Tc00.1047053507059.60 (Orotidine 5'-phosphate decarboxylase), Trypanosoma cruzi

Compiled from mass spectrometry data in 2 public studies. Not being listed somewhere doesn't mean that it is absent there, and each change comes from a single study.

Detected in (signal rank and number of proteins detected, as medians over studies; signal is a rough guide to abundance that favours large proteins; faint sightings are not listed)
* amastigotes [rank 340 of 4700 (1 study)]
* epimastigotes [rank 610 of 7500 (1 study)]
* cultured cells [rank 580 of 1900 (1 study)]
* trypomastigotes [rank 780 of 3400 (1 study)]
* cultured cells [rank 900 of 1900 (1 study)]